Title: Klhdc8a (Kelch domain-containing protein 8A) in Mus musculus

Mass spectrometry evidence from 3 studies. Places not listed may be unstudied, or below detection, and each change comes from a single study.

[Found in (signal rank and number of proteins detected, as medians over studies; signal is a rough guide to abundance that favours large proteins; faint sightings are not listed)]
  forearm bone: rank 120 of 6400 (1 study)
  pelvis: rank 120 of 6100 (1 study)
  femur: rank 210 of 6200 (1 study)
  embryonic fibroblasts: rank 5100 of 8800 (1 study)

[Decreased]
  DSS colitis day 10 vs healthy [decellularized extracellular matrix of colon from mice]: 5x (n=5)